Felis catus VCP (Transitional endoplasmic reticulum ATPase)

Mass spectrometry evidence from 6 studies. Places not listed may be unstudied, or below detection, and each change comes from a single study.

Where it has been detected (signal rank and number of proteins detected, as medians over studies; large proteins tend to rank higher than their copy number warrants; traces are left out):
brain — #45 of 1300 (1 study)
renal medulla — #83 of 2400 (1 study)
renal cortex — #93 of 2600 (1 study)
oocytes — #260 of 3200 (1 study)
heart — #260 of 530 (1 study)
skeletal muscle — #590 of 2100 (1 study)
blood serum — #780 of 1600 (1 study)
connective tissue — #1000 of 1800 (1 study)